Title: Danio rerio si:ch211-13c6.2 – Si:ch211-13c6.2

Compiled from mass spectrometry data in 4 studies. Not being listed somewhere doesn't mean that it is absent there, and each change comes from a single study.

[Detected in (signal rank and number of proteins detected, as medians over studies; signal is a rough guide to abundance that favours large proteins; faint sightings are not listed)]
  embryo: rank 2300 of 5700 (2 studies, 1600 to 3000)
  sperm: rank 2100 of 4700 (1 study)
  larva: rank 3200 of 6000 (1 study)